## PA0065 5'-nucleotidase in Pseudomonas aeruginosa [Q9I767]

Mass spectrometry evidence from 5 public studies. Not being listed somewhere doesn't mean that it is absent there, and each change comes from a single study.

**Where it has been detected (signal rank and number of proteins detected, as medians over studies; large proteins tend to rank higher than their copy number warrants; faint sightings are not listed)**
- cultured cells (Pseudomonas aeruginosa with Pseudomonas phage phiKZ): no. 1800 of 3300 (1 study)
- cultured cells: no. 1900 of 3800 (5 studies, 1700 to 2100)

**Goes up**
- Pseudomonas aeruginosa clinical isolate LESB58 grown in cation-adjusted Mueller-Hinton broth | carbenicillin (4 h) vs untreated 4 h control | 1.5× (n=4)

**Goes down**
- Pseudomonas aeruginosa clinical isolate LESB58 grown in cation-adjusted Mueller-Hinton broth | hydrogen peroxide (2 h) vs untreated 2 h control | 1.5× (n=4)